Title: RNA-binding protein, putative (PF3D7_0302800) in Plasmodium falciparum

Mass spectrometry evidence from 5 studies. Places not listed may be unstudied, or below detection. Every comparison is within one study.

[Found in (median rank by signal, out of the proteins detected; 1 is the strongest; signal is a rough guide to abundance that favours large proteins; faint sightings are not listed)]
• gametocytes [no. 1200 of 4300 (1 study)]
• asexual blood stage (Plasmodium falciparum with Homo sapiens) [no. 1600 of 5900 (1 study)]
• cultured cells [no. 1400 of 3800 (2 studies, 1200 to 1600)]
• stage V gametocytes [no. 1400 of 2300 (1 study)]
• cultured cells (Plasmodium falciparum with Homo sapiens) [no. 1800 of 2500 (1 study)]